# Homo sapiens Phosphatidylinositol 5-phosphate 4-kinase type-2 alpha (PIP4K2A) (entries 1 to 230 of 691)

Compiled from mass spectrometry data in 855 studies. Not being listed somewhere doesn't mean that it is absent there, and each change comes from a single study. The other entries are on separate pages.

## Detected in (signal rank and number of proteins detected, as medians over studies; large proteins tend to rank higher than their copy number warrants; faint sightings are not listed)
- patient-derived glioblastoma cells — no. 320 of 4100 (1 study)
- platelets — no. 280 of 3100 (7 studies, 140 to 1300)
- red blood cells — no. 150 of 650 (6 studies, 74 to 270)
- brainstem — no. 380 of 4000 (1 study)
- white matter — no. 310 of 2600 (5 studies, 210 to 560)
- bone marrow reticulocytes — no. 260 of 1700 (1 study)
- memory T cells — no. 470 of 5500 (1 study)
- blood platelets — no. 330 of 2600 (4 studies, 240 to 650)
- reticulocytes — no. 220 of 1200 (1 study)
- medulla oblongata — no. 380 of 2900 (1 study)
- sensorimotor cortex — no. 410 of 3200 (1 study)
- spleen — no. 410 of 3200 (1 study)
- naive T cells — no. 570 of 5400 (1 study)
- head and neck squamous cell carcinoma tumor — no. 760 of 9200 (1 study)
- intervertebral disc — no. 300 of 1400 (1 study)
- parietal cortex — no. 500 of 3700 (1 study)
- middle temporal gyrus — no. 470 of 3200 (1 study)
- CD8+ T cells — no. 430 of 2600 (3 studies, 160 to 1900)
- occipital cortex — no. 530 of 3800 (1 study)
- blood — no. 270 of 950 (3 studies, 190 to 370)
- CD3+ T cells — no. 490 of 3100 (1 study)
- brain — no. 540 of 3800 (5 studies, 130 to 1000)
- frontal cortex — no. 550 of 3700 (5 studies, 380 to 1400)
- UPMM2 cells — no. 500 of 3000 (1 study)
- cerebral thrombus — no. 240 of 530 (1 study)
- OPM-2 cells — no. 1000 of 8100 (1 study)
- temporal lobe — no. 690 of 3800 (1 study)
- umbilical cord blood — no. 540 of 2200 (1 study)
- dorsolateral prefrontal cortex — no. 630 of 2800 (1 study)
- thrombus — no. 500 of 1800 (2 studies, 330 to 670)
- T2 cells — no. 820 of 4700 (1 study)
- adipose tissue mast cells — no. 660 of 3000 (1 study)
- hepatocyte spheroids — no. 680 of 3200 (1 study)
- UPMM3 cells — no. 690 of 3200 (1 study)
- mature monocyte-derived dendritic cells — no. 760 of 3800 (1 study)
- HMy2.C1R cells — no. 1100 of 7700 (1 study)
- premotor cortex — no. 760 of 3700 (1 study)
- hippocampus — no. 810 of 4100 (4 studies, 500 to 1400)
- monocyte-derived mature dendritic cells — no. 790 of 3900 (1 study)
- substantia nigra — no. 720 of 3200 (4 studies, 350 to 2100)
- glioblastoma tumor — no. 720 of 3100 (1 study)
- mature monocyte-derived dendritic cells (Homo sapiens with human herpesvirus 1) — no. 800 of 3800 (1 study)
- iPSC-derived astrocytes (Homo sapiens with JC polyomavirus) — no. 1100 of 7600 (1 study)
- CD8+ CAR-T cells — no. 1000 of 6400 (1 study)
- conventional CD4+ T cells — no. 720 of 3000 (1 study)
- TEX cells — no. 1100 of 6800 (1 study)
- olfactory bulb — no. 750 of 3000 (2 studies, 400 to 1100)
- CD4+ CAR-T cells — no. 970 of 5100 (1 study)
- monocyte-derived mature dendritic cells (Homo sapiens with Human alphaherpesvirus 1) — no. 860 of 3900 (1 study)
- regulatory T cells — no. 770 of 3100 (1 study)
- skin mast cells — no. 750 of 2900 (1 study)
- skull bone marrow — no. 930 of 4300 (1 study)
- CD4+CCR6+ T cells — no. 990 of 5000 (1 study)
- LP-1 cells — no. 1300 of 8100 (1 study)
- monocyte-derived mature dendritic cells (Homo sapiens with Human alphaherpesvirus 2) — no. 900 of 3900 (1 study)
- mature monocyte-derived dendritic cells (Homo sapiens with human herpesvirus 2) — no. 910 of 3800 (1 study)
- CD34+ hematopoietic stem/progenitor cells — no. 1200 of 7000 (1 study)
- MEL202 R625G-DEG cells — no. 1300 of 7900 (1 study)
- iPSC-derived microglia — no. 1200 of 6500 (3 studies, 860 to 1900)
- peripheral blood mononuclear cells — no. 1200 of 5900 (5 studies, 270 to 3200)
- blood serum — no. 550 of 1300 (1 study)
- mural thrombus — no. 640 of 1700 (1 study)
- cerebral cortex — no. 1100 of 5500 (5 studies, 440 to 1600)
- kidney tubules — no. 1100 of 5000 (1 study)
- MNT-1 cells — no. 1200 of 5800 (2 studies, 1000 to 1300)
- induced regulatory T cells — no. 920 of 3500 (1 study)
- mammary epithelial and breast cancer cell lines — no. 1000 of 4300 (1 study)
- intervertebral disc (Homo sapiens with Mycobacterium tuberculosis) — no. 600 of 1400 (1 study)
- naive B cells — no. 940 of 3300 (2 studies, 480 to 1400)
- pelvis bone marrow — no. 1200 of 5500 (1 study)
- Burkitt lymphoma tumor — no. 1100 of 4900 (1 study)
- metastatic pancreatic ductal adenocarcinoma tumor — no. 1400 of 7000 (1 study)
- temporal cortex — no. 1200 of 4800 (2 studies, 980 to 1300)
- Mast97 cells — no. 1600 of 8700 (1 study)
- cerebellum — no. 1000 of 3700 (5 studies, 770 to 1700)
- monocytes — no. 900 of 2900 (4 studies, 700 to 1200)
- cultured adipocytes — no. 1300 of 6000 (1 study)
- endometrium — no. 1100 of 4000 (1 study)
- 3D bone model — no. 980 of 3300 (1 study)
- articular chondrocytes — no. 1400 of 7200 (1 study)
- microglia — no. 1500 of 7200 (1 study)
- occipital artery — no. 1100 of 4200 (1 study)
- infected red blood cells (Plasmodium falciparum with Homo sapiens) — no. 750 of 1900 (1 study)
- KMS-34 cells — no. 1200 of 4700 (1 study)
- bronchoalveolar lavage fluid — no. 1200 of 4600 (1 study)
- neutrophils — no. 930 of 2900 (5 studies, 370 to 1700)
- pleura — no. 1300 of 5500 (1 study)
- leukemic stem/progenitor cells — no. 1600 of 7800 (1 study)
- WI-38 cells — no. 880 of 2500 (1 study)
- pelvis — no. 1300 of 5400 (1 study)
- lymphoblastoid cells — no. 1100 of 3600 (2 studies, 770 to 1400)
- carotid atherosclerotic plaque — no. 1200 of 4400 (1 study)
- CD4+ T cells — no. 1300 of 5200 (4 studies, 520 to 2600)
- 92-1 cells — no. 970 of 2900 (1 study)
- intermediate monocytes — no. 1100 of 4100 (1 study)
- monocyte-derived dendritic cells — no. 830 of 2100 (1 study)
- skin-derived mast cells — no. 1200 of 4100 (1 study)
- mobilized peripheral blood CD34+ cells — no. 1700 of 8300 (1 study)
- DKFZ-BT40 cells — no. 1400 of 5600 (1 study)
- entorhinal cortex — no. 1300 of 4800 (1 study)
- H460 cells — no. 1500 of 6500 (1 study)
- THP-1 macrophages — no. 1300 of 4900 (7 studies, 1100 to 3800)
- midbrain organoids — no. 1500 of 6300 (1 study)
- giant cell tumor of bone cells — no. 1600 of 7000 (1 study)
- KCNR cells — no. 1800 of 8700 (1 study)
- temporal artery — no. 1300 of 4200 (1 study)
- Jurkat cells — no. 1500 of 5900 (18 studies, middle half 1300 to 1900)
- mitral valve — no. 1100 of 3000 (1 study)
- SET-2 cells — no. 1600 of 5900 (1 study)
- hESC-derived organoids — no. 1700 of 7200 (1 study)
- vertebra — no. 1500 of 5700 (1 study)
- CA1 region of hippocampus — no. 1500 of 5300 (1 study)
- blood neutrophils — no. 1300 of 3800 (9 studies, middle half 820 to 1400)
- lymph node — no. 950 of 2000 (1 study)
- MAST109 cells — no. 2000 of 8700 (1 study)
- perirhinal cortex — no. 1500 of 4900 (1 study)
- pancreatic tumor — no. 1900 of 8200 (2 studies, 1500 to 2400)
- tonsil — no. 1300 of 3600 (2 studies, 720 to 1900)
- SK-MEL-239 cells — no. 1500 of 4700 (1 study)
- SD-1 cells — no. 1600 of 5700 (1 study)
- CFPAC-1 cells — no. 1000 of 2100 (1 study)
- thymus — no. 1200 of 3100 (1 study)
- peripheral blood leukocytes — no. 1400 of 4100 (1 study)
- medulloblastoma tumor — no. 2000 of 8300 (1 study)
- RPMI-8226 cells — no. 1500 of 4900 (3 studies, 1100 to 2100)
- activated CD4+ T cells — no. 1300 of 3400 (1 study)
- prefrontal cortex — no. 900 of 1600 (3 studies, 430 to 2000)
- KG-1a cells — no. 1700 of 6000 (1 study)
- peripheral blood leukemia cells — no. 1700 of 5600 (3 studies, 1600 to 2500)
- AML blasts — no. 1600 of 5000 (1 study)
- high-grade glioma — no. 1300 of 3500 (2 studies, 1100 to 1600)
- HEL92.1.7 cells — no. 1700 of 5800 (1 study)
- cerebellar cortex — no. 880 of 1500 (1 study)
- KG-1 cells — no. 1800 of 6000 (1 study)
- mesenchymal stem cells — no. 1600 of 4800 (4 studies, 1300 to 1700)
- monocyte-derived macrophages — no. 1600 of 5000 (8 studies, middle half 1500 to 1800)
- B cells — no. 1200 of 2900 (3 studies, 460 to 1600)
- sonicate fluid — no. 1200 of 2700 (1 study)
- skin — no. 1600 of 5000 (4 studies, 1000 to 2700)
- skull — no. 1500 of 4200 (2 studies, 1500 to 1600)
- VL-17A cells — no. 1800 of 6100 (1 study)
- surgical drain fluid — no. 960 of 1700 (1 study)
- chronic lymphocytic leukemia cells — no. 1400 of 3800 (3 studies, 1300 to 2100)
- foreskin fibroblasts — no. 1600 of 4900 (2 studies, 1200 to 2100)
- C3A cells — no. 1400 of 3400 (1 study)
- infrarenal aorta — no. 1100 of 2300 (1 study)
- K562 cells — no. 1800 of 6000 (22 studies, middle half 1700 to 2100)
- UT-7 cells — no. 1800 of 5900 (1 study)
- AML cells — no. 1800 of 5800 (4 studies, 1200 to 3900)
- HK-2 cells (Homo sapiens with Severe acute respiratory syndrome coronavirus 2) — no. 1600 of 4300 (1 study)
- lymph node perfusate — no. 920 of 1500 (1 study)
- monocytes (Homo sapiens with Zika virus) — no. 1300 of 2800 (1 study)
- HFFF2 cells — no. 2000 of 6700 (1 study)
- iPSC-derived macrophages — no. 1600 of 4500 (4 studies, 1300 to 3000)
- T cells — no. 1500 of 3700 (7 studies, 280 to 2300)
- LX-2 cells — no. 2100 of 7300 (2 studies, 1100 to 3000)
- QH cells — no. 1400 of 3500 (1 study)
- hematopoietic stem cells — no. 1400 of 3500 (1 study)
- motor cortex — no. 1400 of 3000 (1 study)
- T-ALL cells — no. 2100 of 7500 (1 study)
- sputum — no. 1300 of 2600 (1 study)
- skeletal muscle — no. 1700 of 4400 (2 studies, 900 to 2400)
- UPMD2 cells — no. 1400 of 3200 (1 study)
- JHOC-5 cells — no. 2100 of 6900 (2 studies, 1400 to 2700)
- decidua — no. 1100 of 1900 (1 study)
- thoracic aorta — no. 2100 of 6800 (1 study)
- Kasumi-1 cells — no. 1800 of 5000 (2 studies, 1200 to 2400)
- HCCLM3 cells — no. 1900 of 5800 (1 study)
- SK-MEL-2 cells — no. 2100 of 6600 (1 study)
- DU145 cells — no. 2000 of 6200 (2 studies, 510 to 3500)
- SEM cells — no. 2300 of 8100 (1 study)
- OMM2.5 cells — no. 1500 of 3400 (1 study)
- meibomian gland carcinoma cells — no. 1600 of 3800 (1 study)
- intestine — no. 1300 of 2600 (1 study)
- lymphoma cell lines — no. 2500 of 9100 (1 study)
- low-density neutrophils — no. 1500 of 3200 (1 study)
- vertebra bone marrow — no. 1900 of 5400 (1 study)
- trigeminal ganglion — no. 1300 of 2300 (1 study)
- osteoblasts — no. 2200 of 7100 (1 study)
- MOLT-4 cells — no. 2000 of 5600 (2 studies, 1400 to 2500)
- circulating osteoprogenitor cells — no. 1400 of 2900 (1 study)
- fibroblastic foci — no. 1400 of 2700 (1 study)
- U2OS cells — no. 2100 of 6400 (11 studies, middle half 1900 to 3100)
- thyroid — no. 1200 of 1900 (1 study)
- melanoma — no. 2300 of 7300 (3 studies, 1100 to 2800)
- gastric tumor tissue immune cells — no. 1100 of 1600 (1 study)
- THP-1 cells (Homo sapiens with Mycobacterium marinum) — no. 1500 of 3100 (1 study)
- macrophages — no. 1600 of 3600 (2 studies, 1400 to 1900)
- ovary — no. 1600 of 3600 (2 studies, 1600 to 1700)
- CD34+ bone marrow cells — no. 1700 of 4100 (1 study)
- lung — no. 1700 of 4000 (8 studies, middle half 1300 to 2500)
- HFFF2 cells (Homo sapiens with Human betaherpesvirus 5) — no. 2300 of 6800 (1 study)
- bile — no. 1200 of 2000 (2 studies, 1100 to 1300)
- Purkinje cells — no. 1600 of 3400 (1 study)
- MFM223 and MDA-MB-231 cells — no. 2300 of 6900 (1 study)
- subcutaneous adipose tissue — no. 1900 of 4800 (2 studies, 1200 to 2700)
- EOL-1 cells — no. 2100 of 5900 (1 study)
- placenta — no. 1400 of 2500 (1 study)
- SK-HEP-1 cells — no. 1700 of 3600 (1 study)
- skin fibroblasts — no. 1800 of 4100 (7 studies, 1300 to 2300)
- dermal fibroblasts — no. 2100 of 5700 (8 studies, middle half 2000 to 2800)
- imBMEP-A cells — no. 1700 of 3500 (1 study)
- iPSC-derived myoblasts — no. 2200 of 5700 (1 study)
- MOLM-13 cells — no. 2200 of 5800 (3 studies, 730 to 4500)
- THP-1 cells — no. 2000 of 4600 (18 studies, middle half 1700 to 2400)
- MDA-MB-415 cells — no. 1800 of 4000 (1 study)
- OCI cells — no. 1600 of 2900 (1 study)
- H441 cells — no. 2500 of 7700 (2 studies, 2400 to 2700)
- DKFZ-BT66 cells — no. 2200 of 5700 (1 study)
- ME-1 cells — no. 2200 of 5800 (1 study)
- neurons — no. 2200 of 5800 (1 study)
- tumor-associated macrophages — no. 2000 of 4700 (2 studies, 1100 to 2900)
- LOUCY cells — no. 1800 of 3600 (1 study)
- HSB-2 cells — no. 1700 of 3300 (1 study)
- breast tumor — no. 2000 of 4900 (3 studies, 1500 to 3600)
- diffuse intrinsic pontine glioma cells — no. 1500 of 2600 (1 study)
- oral squamous cell carcinoma — no. 2000 of 4600 (1 study)
- SK-MEL-28 cells — no. 3100 of 11000 (1 study)
- BT-20 cells — no. 2300 of 6000 (2 studies, 2000 to 2600)
- MM.1S cells — no. 2200 of 5400 (7 studies, 1500 to 3100)
- MEG-01 cells — no. 2500 of 7300 (2 studies, 1300 to 3800)
- medulloblastoma — no. 2600 of 7700 (2 studies, 2000 to 3300)
- MOLT-16 cells — no. 1700 of 3400 (1 study)
- anterior lens capsule — no. 2200 of 5500 (1 study)
- NCI-H660 cells — no. 2900 of 9500 (1 study)
- SF188 cells — no. 1600 of 2800 (1 study)
- kidney tubular epithelial cells — no. 2900 of 9200 (1 study)
- Tig120 fibroblasts — no. 1800 of 3500 (1 study)
- THP-1 cells (Homo sapiens with Semliki Forest virus) — no. 2100 of 4900 (1 study)
- OCI-AML2 cells — no. 2400 of 6100 (1 study)